Leucine zipper transcription factor-like protein 1 (LZTFL1) in Bos taurus

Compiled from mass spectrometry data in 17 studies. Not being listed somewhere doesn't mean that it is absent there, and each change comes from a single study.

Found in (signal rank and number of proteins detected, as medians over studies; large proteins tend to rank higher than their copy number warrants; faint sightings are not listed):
testis; rank 340 of 4400 (1 study)
submandibular gland; rank 380 of 3100 (1 study)
soft palate epithelial cells (Bos taurus with Foot-and-mouth disease virus); rank 400 of 2400 (1 study)
rumen wall; rank 270 of 560 (1 study)
anterior pituitary; rank 790 of 3800 (1 study)
arcuate nucleus; rank 950 of 4300 (1 study)
kidney; rank 1200 of 5200 (1 study)
MDBK cells; rank 910 of 3100 (1 study)
MDBK cells (Bos taurus with Caprine alphaherpesvirus 1); rank 950 of 3100 (1 study)
endometrial epithelial cells; rank 730 of 1700 (1 study)
oocytes; rank 530 of 840 (1 study)
granulosa cells; rank 1200 of 4100 (1 study)
sperm; rank 1000 of 2000 (2 studies, 950 to 1100)
corpus luteum; rank 990 of 1700 (1 study)
myoblasts; rank 2100 of 4800 (1 study)

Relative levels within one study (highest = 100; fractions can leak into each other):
oviduct decellularized extracellular matrix 100, ovarian medulla decellularized extracellular matrix 28

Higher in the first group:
heat inactivation after EV depletion vs no heat inactivation [small extracellular vesicles isolated by ultracentrifugation from foetal bovine serum]: 5.1-fold (n=3)